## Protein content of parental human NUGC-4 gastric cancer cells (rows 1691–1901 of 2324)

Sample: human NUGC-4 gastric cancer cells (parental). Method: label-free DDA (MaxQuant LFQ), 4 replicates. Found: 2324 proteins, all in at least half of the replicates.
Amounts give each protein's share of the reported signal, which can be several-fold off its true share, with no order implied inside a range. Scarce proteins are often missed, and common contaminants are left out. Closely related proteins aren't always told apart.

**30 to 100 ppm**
{"Gene": "A0A1W2PNV4", "Name": "Actin-related protein 2/3 complex subunit 1A"}
{"Gene": "ABCB6", "Name": "ATP-binding cassette sub-family B member 6"}
{"Gene": "ABCF2", "Name": "ATP-binding cassette sub-family F member 2"}
{"Gene": "ABCF3", "Name": "ATP-binding cassette sub-family F member 3"}
{"Gene": "ABR", "Name": "Active breakpoint cluster region-related protein"}
{"Gene": "ACADS", "Name": "Short-chain specific acyl-CoA dehydrogenase, mitochondrial"}
{"Gene": "ACAT2", "Name": "Acetyl-CoA acetyltransferase, cytosolic"}
{"Gene": "ACOT9", "Name": "Acyl-coenzyme A thioesterase 9, mitochondrial"}
{"Gene": "ADD1", "Name": "Alpha-adducin"}
{"Gene": "AIP", "Name": "AH receptor-interacting protein"}
{"Gene": "AKR1A1", "Name": "Aldo-keto reductase family 1 member A1"}
{"Gene": "ALG6", "Name": "Dolichyl pyrophosphate Man9GlcNAc2 alpha-1,3-glucosyltransferase"}
{"Gene": "AP2S1", "Name": "AP-2 complex subunit sigma"}
{"Gene": "AP3B1", "Name": "AP-3 complex subunit beta-1"}
{"Gene": "APLP2", "Name": "Amyloid beta precursor like protein 2"}
{"Gene": "ARFGEF1", "Name": "Brefeldin A-inhibited guanine nucleotide-exchange protein 1"}
{"Gene": "ASAH1", "Name": "Acid ceramidase"}
{"Gene": "ASAP2", "Name": "Arf-GAP with SH3 domain, ANK repeat and PH domain-containing protein 2"}
{"Gene": "ATP1B3", "Name": "Sodium/potassium-transporting ATPase subunit beta-3"}
{"Gene": "ATP6AP2", "Name": "Renin receptor"}
{"Gene": "ATP6V0A2", "Name": "V-type proton ATPase 116 kDa subunit a 2"}
{"Gene": "AVL9", "Name": "Late secretory pathway protein AVL9 homolog"}
{"Gene": "B3GAT3", "Name": "Galactosylgalactosylxylosylprotein 3-beta-glucuronosyltransferase 3"}
{"Gene": "BAG6", "Name": "Large proline-rich protein BAG6"}
{"Gene": "BCAT2", "Name": "Branched-chain-amino-acid aminotransferase, mitochondrial"}
{"Gene": "BNIP1", "Name": "Vesicle transport protein SEC20"}
{"Gene": "BOLA2", "Name": "BolA-like protein 2"}
{"Gene": "BUB3", "Name": "Mitotic checkpoint protein BUB3"}
{"Gene": "CALM3/CALM2/CALM1", "Name": "Calmodulin-3"}
{"Gene": "CAMK2D", "Name": "Calcium/calmodulin-dependent protein kinase type II subunit delta"}
{"Gene": "CARMIL1", "Name": "F-actin-uncapping protein LRRC16A"}
{"Gene": "CCPG1", "Name": "Cell cycle progression protein 1"}
{"Gene": "CD81", "Name": "CD81 antigen"}
{"Gene": "CDC42EP4", "Name": "Cdc42 effector protein 4"}
{"Gene": "CDK2", "Name": "Cyclin-dependent kinase 2"}
{"Gene": "CGN", "Name": "Cingulin"}
{"Gene": "CHMP1A", "Name": "Charged multivesicular body protein 1a"}
{"Gene": "CLASP1", "Name": "CLIP-associating protein 1"}
{"Gene": "COPS2", "Name": "COP9 signalosome complex subunit 2"}
{"Gene": "COQ5", "Name": "2-methoxy-6-polyprenyl-1,4-benzoquinol methylase, mitochondrial"}
{"Gene": "CORO7/PAM16", "Name": "Coronin-7"}
{"Gene": "CRYZ", "Name": "Quinone oxidoreductase"}
{"Gene": "CYP20A1", "Name": "Cytochrome P450 20A1"}
{"Gene": "CYP2S1", "Name": "Cytochrome P450 2S1"}
{"Gene": "CYSTM1", "Name": "Cysteine-rich and transmembrane domain-containing protein 1"}
{"Gene": "DCTN1", "Name": "Dynactin subunit 1"}
{"Gene": "DNAJC1", "Name": "DnaJ homolog subfamily C member 1"}
{"Gene": "DOLPP1", "Name": "Dolichyldiphosphatase 1"}
{"Gene": "DTYMK", "Name": "Thymidylate kinase"}
{"Gene": "DUT", "Name": "Deoxyuridine 5'-triphosphate nucleotidohydrolase, mitochondrial"}
{"Gene": "DYNC1I2", "Name": "Cytoplasmic dynein 1 intermediate chain 2"}
{"Gene": "EHHADH", "Name": "Peroxisomal bifunctional enzyme"}
{"Gene": "EIF2AK2", "Name": "Interferon-induced, double-stranded RNA-activated protein kinase"}
{"Gene": "EIF3J", "Name": "Eukaryotic translation initiation factor 3 subunit J"}
{"Gene": "EIF3K", "Name": "Eukaryotic translation initiation factor 3 subunit K"}
{"Gene": "EIF6", "Name": "Eukaryotic translation initiation factor 6"}
{"Gene": "ELOVL7", "Name": "Very long chain fatty acid elongase 7"}
{"Gene": "ESD", "Name": "S-formylglutathione hydrolase"}
{"Gene": "EXOC2", "Name": "Exocyst complex component 2"}
{"Gene": "FAM3C", "Name": "Protein FAM3C"}
{"Gene": "FAM8A1", "Name": "Protein FAM8A1"}
{"Gene": "FDPS", "Name": "Farnesyl pyrophosphate synthase"}
{"Gene": "FLNC", "Name": "Filamin-C"}
{"Gene": "FRK", "Name": "Tyrosine-protein kinase FRK"}
{"Gene": "FUBP1", "Name": "Far upstream element-binding protein 1"}
{"Gene": "GAA", "Name": "Lysosomal alpha-glucosidase"}
{"Gene": "GABARAP", "Name": "Gamma-aminobutyric acid receptor-associated protein"}
{"Gene": "GALE", "Name": "UDP-glucose 4-epimerase"}
{"Gene": "GAPVD1", "Name": "GTPase-activating protein and VPS9 domain-containing protein 1"}
{"Gene": "GFPT2", "Name": "Glutamine--fructose-6-phosphate aminotransferase [isomerizing] 2"}
{"Gene": "GIGYF2", "Name": "GRB10-interacting GYF protein 2"}
{"Gene": "GLB1L2", "Name": "Beta-galactosidase-1-like protein 2"}
{"Gene": "GPD1", "Name": "Glycerol-3-phosphate dehydrogenase [NAD(+)], cytoplasmic"}
{"Gene": "GPR89A/GPR89B", "Name": "Golgi pH regulator A"}
{"Gene": "GUSB", "Name": "Beta-glucuronidase"}
{"Gene": "H1-3", "Name": "Histone H1.3"}
{"Gene": "HGD", "Name": "Homogentisate 1,2-dioxygenase"}
{"Gene": "HNRNPR", "Name": "Heterogeneous nuclear ribonucleoprotein R"}
{"Gene": "HTRA2", "Name": "Serine protease HTRA2, mitochondrial"}
{"Gene": "ICMT", "Name": "Protein-S-isoprenylcysteine O-methyltransferase"}
{"Gene": "ITGAV", "Name": "Integrin alpha-V"}
{"Gene": "JPT2", "Name": "Jupiter microtubule associated homolog 2"}
{"Gene": "KHSRP", "Name": "Far upstream element-binding protein 2"}
{"Gene": "KIF11", "Name": "Kinesin-like protein KIF11"}
{"Gene": "KLK10", "Name": "Kallikrein-10"}
{"Gene": "LACTB", "Name": "Serine beta-lactamase-like protein LACTB, mitochondrial"}
{"Gene": "LARP4", "Name": "La-related protein 4"}
{"Gene": "LARS1", "Name": "Leucine--tRNA ligase, cytoplasmic"}
{"Gene": "LEMD2", "Name": "LEM domain-containing protein 2"}
{"Gene": "LGMN", "Name": "Legumain"}
{"Gene": "LNPK", "Name": "Endoplasmic reticulum junction formation protein lunapark"}
{"Gene": "LPCAT4", "Name": "Lysophospholipid acyltransferase LPCAT4"}
{"Gene": "LPGAT1", "Name": "Acyl-CoA:lysophosphatidylglycerol acyltransferase 1"}
{"Gene": "LSM14B", "Name": "Protein LSM14 homolog B"}
{"Gene": "MAP2K3", "Name": "Dual specificity mitogen-activated protein kinase kinase 3"}
{"Gene": "MARCKSL1", "Name": "MARCKS-related protein"}
{"Gene": "MCM3", "Name": "DNA replication licensing factor MCM3"}
{"Gene": "MCM4", "Name": "DNA replication licensing factor MCM4"}
{"Gene": "MCM7", "Name": "DNA replication licensing factor MCM7"}
{"Gene": "MELTF", "Name": "Melanotransferrin"}
{"Gene": "MGLL", "Name": "Monoglyceride lipase"}
{"Gene": "MPST", "Name": "3-mercaptopyruvate sulfurtransferase"}
{"Gene": "MRPL19", "Name": "Large ribosomal subunit protein bL19m"}
{"Gene": "MRPL2", "Name": "Large ribosomal subunit protein uL2m"}
{"Gene": "MRPL24", "Name": "Large ribosomal subunit protein uL24m"}
{"Gene": "MRPL27", "Name": "Large ribosomal subunit protein bL27m"}
{"Gene": "MRPL30", "Name": "Large ribosomal subunit protein uL30m"}
{"Gene": "MRPL32", "Name": "Large ribosomal subunit protein bL32m"}
{"Gene": "MRPL44", "Name": "Large ribosomal subunit protein mL44"}
{"Gene": "MRPL47", "Name": "Large ribosomal subunit protein uL29m"}
{"Gene": "MRPS26", "Name": "Small ribosomal subunit protein mS26"}
{"Gene": "MRPS33", "Name": "Small ribosomal subunit protein mS33"}
{"Gene": "MRPS34", "Name": "Small ribosomal subunit protein mS34"}
{"Gene": "MRPS9", "Name": "Small ribosomal subunit protein uS9m"}
{"Gene": "MT-ND4", "Name": "NADH-ubiquinone oxidoreductase chain 4"}
{"Gene": "NAA25", "Name": "N-alpha-acetyltransferase 25, NatB auxiliary subunit"}
{"Gene": "NANS", "Name": "N-acetylneuraminate-9-phosphate synthase"}
{"Gene": "NDC1", "Name": "Nucleoporin NDC1"}
{"Gene": "NDUFAB1", "Name": "Acyl carrier protein, mitochondrial"}
{"Gene": "NDUFS5", "Name": "NADH dehydrogenase [ubiquinone] iron-sulfur protein 5"}
{"Gene": "NOP56", "Name": "Nucleolar protein 56"}
{"Gene": "NPC1", "Name": "NPC intracellular cholesterol transporter 1"}
{"Gene": "NSUN4", "Name": "5-cytosine rRNA methyltransferase NSUN4"}
{"Gene": "NT5C", "Name": "5'(3')-deoxyribonucleotidase, cytosolic type"}
{"Gene": "NUP35", "Name": "Nucleoporin NUP35"}
{"Gene": "OCLN", "Name": "Occludin"}
{"Gene": "OXSM", "Name": "3-oxoacyl-[acyl-carrier-protein] synthase, mitochondrial"}
{"Gene": "PACSIN3", "Name": "Protein kinase C and casein kinase substrate in neurons protein 3"}
{"Gene": "PARP4", "Name": "Protein mono-ADP-ribosyltransferase PARP4"}
{"Gene": "PCYT1A/PCYT1B", "Name": "Choline-phosphate cytidylyltransferase A"}
{"Gene": "PDCD5", "Name": "Programmed cell death protein 5"}
{"Gene": "PISD", "Name": "Phosphatidylserine decarboxylase proenzyme, mitochondrial"}
{"Gene": "PMVK", "Name": "Phosphomevalonate kinase"}
{"Gene": "PPP1R12A", "Name": "Protein phosphatase 1 regulatory subunit 12A"}
{"Gene": "PPP3CA/PPP3CB", "Name": "Protein phosphatase 3 catalytic subunit alpha"}
{"Gene": "PRKAA1", "Name": "5'-AMP-activated protein kinase catalytic subunit alpha-1"}
{"Gene": "PSMA2", "Name": "Proteasome subunit alpha type-2"}
{"Gene": "PSMC4", "Name": "26S proteasome regulatory subunit 6B"}
{"Gene": "PSMC5", "Name": "26S proteasome regulatory subunit 8"}
{"Gene": "PTDSS2", "Name": "Phosphatidylserine synthase 2"}
{"Gene": "PTK7", "Name": "Inactive tyrosine-protein kinase 7"}
{"Gene": "PUM1", "Name": "Pumilio homolog 1"}
{"Gene": "RAB17", "Name": "Ras-related protein Rab-17"}
{"Gene": "RAB3GAP1", "Name": "Rab3 GTPase-activating protein catalytic subunit"}
{"Gene": "RAB3GAP2", "Name": "Rab3 GTPase-activating protein non-catalytic subunit"}
{"Gene": "RAB4A", "Name": "Ras-related protein Rab-4A"}
{"Gene": "RBM39", "Name": "RNA-binding protein 39"}
{"Gene": "RNF214", "Name": "RING finger protein 214"}
{"Gene": "RRM1", "Name": "Ribonucleoside-diphosphate reductase large subunit"}
{"Gene": "RRM2", "Name": "Ribonucleoside-diphosphate reductase subunit M2"}
{"Gene": "SCRIB", "Name": "Protein scribble homolog"}
{"Gene": "SDC4", "Name": "Syndecan-4"}
{"Gene": "SDF4", "Name": "45 kDa calcium-binding protein"}
{"Gene": "SEC13", "Name": "Protein SEC13 homolog"}
{"Gene": "SF3B1", "Name": "Splicing factor 3B subunit 1"}
{"Gene": "SFN", "Name": "14-3-3 protein sigma"}
{"Gene": "SH3BGRL3", "Name": "SH3 domain-binding glutamic acid-rich-like protein 3"}
{"Gene": "SH3GLB1", "Name": "Endophilin-B1"}
{"Gene": "SHROOM3", "Name": "Protein Shroom3"}
{"Gene": "SLC25A17", "Name": "Peroxisomal membrane protein PMP34"}
{"Gene": "SLC35A4", "Name": "SLC35A4 upstream open reading frame protein"}
{"Gene": "SLMAP", "Name": "Sarcolemmal membrane-associated protein"}
{"Gene": "SNRNP200", "Name": "U5 small nuclear ribonucleoprotein 200 kDa helicase"}
{"Gene": "SNU13", "Name": "NHP2-like protein 1"}
{"Gene": "SNX1", "Name": "Sorting nexin-1"}
{"Gene": "SNX5", "Name": "Sorting nexin-5"}
{"Gene": "SON", "Name": "Protein SON"}
{"Gene": "SPNS1", "Name": "Protein spinster homolog 1"}
{"Gene": "SRRT", "Name": "Serrate RNA effector molecule homolog"}
{"Gene": "SRSF5", "Name": "Serine/arginine-rich splicing factor 5"}
{"Gene": "STAT1", "Name": "Signal transducer and activator of transcription 1-alpha/beta"}
{"Gene": "STAT6", "Name": "Signal transducer and activator of transcription 6"}
{"Gene": "STEAP3", "Name": "Metalloreductase STEAP3"}
{"Gene": "STIM1", "Name": "Stromal interaction molecule 1"}
{"Gene": "STX8", "Name": "Syntaxin-8"}
{"Gene": "SYAP1", "Name": "Synapse-associated protein 1"}
{"Gene": "TARDBP", "Name": "TAR DNA-binding protein 43"}
{"Gene": "TAX1BP1", "Name": "Tax1-binding protein 1"}
{"Gene": "TESC", "Name": "Calcineurin B homologous protein 3"}
{"Gene": "TIGAR", "Name": "Fructose-2,6-bisphosphatase TIGAR"}
{"Gene": "TIMM17B", "Name": "Mitochondrial import inner membrane translocase subunit Tim17-B"}
{"Gene": "TK1", "Name": "Thymidine kinase, cytosolic"}
{"Gene": "TMBIM1", "Name": "Protein lifeguard 3"}
{"Gene": "TMBIM6", "Name": "Bax inhibitor 1"}
{"Gene": "TMC5", "Name": "Transmembrane channel-like protein 5"}
{"Gene": "TMT1A", "Name": "Thiol S-methyltransferase TMT1A"}
{"Gene": "TNFAIP2", "Name": "Tumor necrosis factor alpha-induced protein 2"}
{"Gene": "TNS3", "Name": "Tensin-3"}
{"Gene": "TOP1", "Name": "DNA topoisomerase 1"}
{"Gene": "TPR", "Name": "Nucleoprotein TPR"}
{"Gene": "TRA2B", "Name": "Transformer-2 protein homolog beta"}
{"Gene": "TRIP10", "Name": "Cdc42-interacting protein 4"}
{"Gene": "TUBA4A", "Name": "Tubulin alpha-4A chain"}
{"Gene": "TUBG1/TUBG2", "Name": "Tubulin gamma-1 chain"}
{"Gene": "U2AF1/U2AF1L4", "Name": "Splicing factor U2AF 35 kDa subunit"}
{"Gene": "UBAC2", "Name": "Ubiquitin-associated domain-containing protein 2"}
{"Gene": "UBE2G2", "Name": "Ubiquitin-conjugating enzyme E2 G2"}
{"Gene": "UBE2K", "Name": "Ubiquitin-conjugating enzyme E2 K"}
{"Gene": "UGT1A1", "Name": "UDP-glucuronosyltransferase 1A1"}
{"Gene": "UNC45A", "Name": "Protein unc-45 homolog A"}
{"Gene": "UXS1", "Name": "UDP-glucuronic acid decarboxylase 1"}
{"Gene": "VMP1", "Name": "Vacuole membrane protein 1"}
{"Gene": "VPS45", "Name": "Vacuolar protein sorting-associated protein 45"}
{"Gene": "VTI1A", "Name": "Vesicle transport through interaction with t-SNAREs homolog 1A"}
{"Gene": "WASF2", "Name": "Actin-binding protein WASF2"}
{"Gene": "WASHC2C/WASHC2A", "Name": "WASH complex subunit 2C"}
{"Gene": "WASHC4", "Name": "WASH complex subunit 4"}
{"Gene": "WASHC5", "Name": "WASH complex subunit 5"}
{"Gene": "XPNPEP3", "Name": "Xaa-Pro aminopeptidase 3"}
{"Gene": "YES1", "Name": "Tyrosine-protein kinase Yes"}
{"Gene": "YIPF6", "Name": "Protein YIPF6"}